**Macaca mulatta Auxilin (DNAJC6)**

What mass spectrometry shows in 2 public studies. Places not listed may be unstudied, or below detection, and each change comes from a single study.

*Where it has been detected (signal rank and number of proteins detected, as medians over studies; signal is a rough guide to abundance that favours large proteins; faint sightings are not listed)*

  frontal pole; rank 700 of 6000 (1 study)
  superior temporal gyrus; rank 730 of 6000 (1 study)
  hippocampus; rank 730 of 5800 (1 study)
  supramarginal gyrus; rank 790 of 6200 (1 study)
  hypothalamus; rank 810 of 6100 (1 study)
  primary visual cortex; rank 380 of 1200 (1 study)
  entorhinal cortex; rank 470 of 1300 (1 study)
  dorsolateral prefrontal cortex; rank 560 of 1100 (1 study)
  pituitary gland; rank 3900 of 7200 (1 study)